## Cdk1 Cyclin-dependent kinase 1 in Drosophila melanogaster [P23572]

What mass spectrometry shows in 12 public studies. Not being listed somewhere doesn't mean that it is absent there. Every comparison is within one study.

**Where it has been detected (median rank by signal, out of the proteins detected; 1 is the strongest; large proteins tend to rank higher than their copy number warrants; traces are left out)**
preblastoderm embryo extract [no. 260 of 2500 (1 study)]
S2R+ cells [no. 700 of 4200 (1 study)]
embryo [no. 590 of 1600 (1 study)]
larva [no. 1600 of 5100 (2 studies, 1300 to 1900)]
prepupa [no. 1900 of 6900 (1 study)]
testis [no. 2400 of 5700 (1 study)]

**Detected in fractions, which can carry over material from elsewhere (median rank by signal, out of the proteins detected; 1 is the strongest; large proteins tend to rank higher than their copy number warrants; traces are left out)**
embryo, nucleus [no. 190 of 3600 (1 study)]
L2-4 cells, chromatin [no. 420 of 3400 (1 study)]
embryo, nuclear matrix [no. 300 of 1300 (1 study)]
L2-4 cells, soluble nuclear extract [no. 530 of 3800 (1 study)]
L2-4 cells, cytoplasm [no. 680 of 3300 (1 study)]
Kc167 cells, nucleus [no. 750 of 3600 (1 study)]
S2 cells, lipid droplets [no. 830 of 4100 (1 study)]
L2-4 cells, membranes [no. 940 of 3900 (1 study)]

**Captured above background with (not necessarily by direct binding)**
Nanos-GFP pull-down vs GFP alone — anti-GFP pull-downs from ovaries of transgenic Drosophila melanogaster flies — quantified only in Nanos (n=3)